== CtsB1, Cathepsin B1, isoform A in Drosophila melanogaster [Q9VY87] ==

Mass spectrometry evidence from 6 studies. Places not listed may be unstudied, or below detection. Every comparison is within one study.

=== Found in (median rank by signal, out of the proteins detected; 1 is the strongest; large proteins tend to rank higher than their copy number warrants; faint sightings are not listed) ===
- midgut	no. 210 of 1400 (3 studies, 77 to 720)
- head	no. 1000 of 4600 (2 studies, 830 to 1200)

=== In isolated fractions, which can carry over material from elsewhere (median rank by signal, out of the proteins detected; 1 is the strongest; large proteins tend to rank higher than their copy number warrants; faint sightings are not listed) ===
- Kc167 cells, nucleus	no. 1100 of 3600 (1 study)